Osteomodulin (OMD), Macaca mulatta

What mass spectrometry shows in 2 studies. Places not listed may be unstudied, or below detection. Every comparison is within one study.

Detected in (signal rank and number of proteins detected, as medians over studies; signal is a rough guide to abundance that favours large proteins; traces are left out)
cerebrospinal fluid — no. 120 of 750 (1 study)

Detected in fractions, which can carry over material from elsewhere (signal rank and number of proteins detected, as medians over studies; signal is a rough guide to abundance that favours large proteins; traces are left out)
amniotic fluid, depleted of abundant proteins — no. 310 of 1300 (1 study)

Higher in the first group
gestation day 110 vs day 85 — albumin-depleted amniotic fluid from pregnant rhesus macaques — 2.5x (n=7)
gestation day 135 vs day 85 — albumin-depleted amniotic fluid from pregnant rhesus macaques — 4.2x (n=7)